# LOC100910130 (Protein FAM50A-like), Rattus norvegicus

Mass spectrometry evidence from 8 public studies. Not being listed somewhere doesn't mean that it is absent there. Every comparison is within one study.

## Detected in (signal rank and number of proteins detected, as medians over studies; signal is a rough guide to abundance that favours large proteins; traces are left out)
• heart primordium [rank 2400 of 7200 (1 study)]
• cardiomyocytes [rank 2200 of 5500 (1 study)]
• thymus [rank 1900 of 3800 (1 study)]
• primitive heart tube [rank 2700 of 7100 (1 study)]
• R28 cells [rank 2100 of 4200 (1 study)]
• heart [rank 3500 of 6700 (1 study)]
• neurointermediate lobe of pituitary [rank 4100 of 7800 (1 study)]

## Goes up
• membrane-enriched fraction of rat L6 myoblast cell line differentiated into myotubes; 7-day myotubes vs undifferentiated myoblasts: 1.5-fold (n=3)

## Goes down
• colonic epithelial cells isolated from male Wistar Munich rats; bile acid diet (1% w/w, 10 days) vs control diet: 1.3-fold (n=5)